Homo sapiens Cytochrome c oxidase subunit 7A1, mitochondrial (COX7A1)

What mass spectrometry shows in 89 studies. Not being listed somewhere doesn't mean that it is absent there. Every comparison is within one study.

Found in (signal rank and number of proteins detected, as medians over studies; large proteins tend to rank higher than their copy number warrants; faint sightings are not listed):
• right atrial appendage  #77 of 3900 (1 study)
• soleus muscle  #94 of 4700 (2 studies, 53 to 140)
• type 1 skeletal muscle fibers  #66 of 1900 (1 study)
• left ventricle  #130 of 5000 (5 studies, 89 to 500)
• right ventricle myocardium  #100 of 2600 (1 study)
• heart left ventricle  #140 of 3100 (5 studies, 110 to 2100)
• heart  #170 of 2800 (5 studies, 64 to 1100)
• interventricular septum  #350 of 5400 (1 study)
• left ventricle myocardium  #200 of 1700 (2 studies, 170 to 240)
• skeletal muscle fibers  #230 of 2200 (7 studies, 29 to 340)
• skeletal muscle  #230 of 2200 (15 studies, middle half 120 to 300)
• myocardium  #270 of 2800 (1 study)
• occipital cortex  #420 of 3800 (1 study)
• cardiac organoids  #440 of 3400 (1 study)
• type 2 skeletal muscle fibers  #360 of 1900 (1 study)
• left atrium  #690 of 5300 (1 study)
• occipital artery  #730 of 4200 (1 study)
• adrenal gland  #920 of 6300 (3 studies, 700 to 1500)
• breast  #1400 of 7300 (1 study)
• temporal lobe  #1000 of 3800 (1 study)
• right atrium  #1300 of 5200 (2 studies, 670 to 1900)
• temporal cortex  #1300 of 4800 (2 studies, 920 to 1600)
• brain  #1200 of 4300 (2 studies, 720 to 1700)
• adrenal medulla  #930 of 2400 (1 study)
• temporal artery  #1300 of 4200 (1 study)
• muscle-tendon tissue  #1400 of 3000 (1 study)
• substantia nigra  #2000 of 5200 (1 study)
• appendix  #1300 of 2000 (1 study)
• brown adipocytes  #1500 of 3100 (1 study)
• frontal cortex  #1800 of 3900 (2 studies, 990 to 2500)
• adipose tissue mast cells  #1500 of 3000 (1 study)
• skin  #2100 of 5100 (2 studies, 1300 to 2900)
• exocrine pancreas  #2400 of 5800 (2 studies, 1100 to 3800)
• skin mast cells  #1700 of 2900 (1 study)
• synovial fibroblasts  #2600 of 6000 (1 study)
• white matter  #2900 of 6900 (1 study)
• pancreatic islets  #3000 of 6900 (1 study)
• mitral valve  #2000 of 3000 (1 study)
• medulla oblongata  #2000 of 2900 (1 study)
• sensorimotor cortex  #2200 of 3200 (1 study)
• pancreatic tumor  #3400 of 7600 (1 study)
• bone marrow mesenchymal stromal cells  #3100 of 4800 (2 studies, 2400 to 3800)
• head and neck squamous cell carcinoma tumor  #4800 of 9200 (1 study)
• kidney cortex  #3900 of 6200 (1 study)
• dermal microvascular endothelial cells  #4100 of 6500 (1 study)
• liver sinusoidal endothelial cells  #4400 of 6800 (1 study)
• placenta barrier model  #4800 of 7200 (1 study)
• colorectal tumor  #6900 of 10000 (1 study)

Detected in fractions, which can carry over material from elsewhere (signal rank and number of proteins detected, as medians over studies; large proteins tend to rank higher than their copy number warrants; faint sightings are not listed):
• skeletal muscle, mitochondria-enriched fraction  #190 of 1100 (1 study)
• kidney tubulointerstitium, cellular fraction  #530 of 2000 (1 study)
• brain white matter, myelin  #800 of 4600 (1 study)
• angular gyrus, sarkosyl-insoluble fraction  #2000 of 7500 (1 study)

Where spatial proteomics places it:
• mitochondrion  MRC-5 cells, fibroblasts, SGBS adipocytes

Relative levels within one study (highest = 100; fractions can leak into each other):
• white adipose tissue 100, adipocytes 51, stromal vascular fraction 21

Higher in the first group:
• human ASC/TERT1 adipose-derived mesenchymal stem cells carrying an empty vector; osteogenic induction for 14 days vs growth medium (day 0), mock control cells: quantified only in mock day 14 (n=3)
• human bone marrow-derived mesenchymal stromal cells expanded in culture; adipogenic differentiation (14 days) vs undifferentiated: 2.5× (n=5)
• normal human dermal fibroblasts cultured in vitro; conversion into adipocyte-like cells vs non-converted fibroblasts: 10× (n=6)
• adipocytes differentiated in culture from stromal vascular fraction cells of human subcutaneous adipose tissue; rosiglitazone vs solvent control: 2.2× (n=7)
• adjacent non-tumour kidney tissue from patients with chromophobe renal cell carcinoma; chromophobe renal cell carcinoma tumour vs adjacent healthy kidney tissue: 1.9× (n=10)
• vastus lateralis skeletal muscle of adult men; long-term endurance training vs untrained, in men: 1.4× (n=9)
• vastus lateralis skeletal muscle of adult women; long-term endurance training vs untrained, in women: 1.4× (n=8)

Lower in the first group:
• adrenal gland tissue from children; adrenocortical tumour vs normal adrenal tissue: 2.2× (n=32)
• surgically resected breast tissue from patients with triple-negative breast cancer; triple-negative breast tumor vs matched adjacent non-tumor tissue: 4.1× (n=9)
• human Calu-3 lung adenocarcinoma cells; ancestral SARS-CoV-2 (3 days) vs not infected: 1.4× (n=3)
• NP-40-soluble fraction of human IMR90 lung fibroblasts; replicative senescent vs proliferative, both ATP-supplemented: quantified only in Proliferative ATP (n=4)
• human induced pluripotent stem cells 201B7 vs human dermal fibroblasts HDF1388 in culture; iPSC 201B7 vs parental dermal fibroblasts: quantified only in Fibroblasts (n=3)
• early-stage non-small cell lung cancer tumours; large cell carcinoma vs adenocarcinoma: 1.3× (n=22)
• in vitro differentiated human SGBS adipocytes; 10 µM TBBPA vs DMSO (8 days): 1.6× (n=4)

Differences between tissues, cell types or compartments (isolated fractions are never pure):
• Homo sapiens; primary adipocytes vs stromal vascular fraction: 2.4× higher (n=7)
• extracellular vesicles isolated by density gradient from postmortem brain tissue of individuals with Alzheimer's disease; density fraction 7 (mitochondria-enriched EVs) vs fraction 4 (endo-lysosomal-enriched EVs): 7× higher (n=8)
• Homo sapiens; ductal organoids vs exocrine tissue: quantified only in Exocrine tissue (n=2)
• Homo sapiens; type 2 vs type 1 fibres, before training: 7.5× lower (n=4)
• Homo sapiens; whole adipose tissue vs stromal vascular fraction: 4.7× higher (n=7)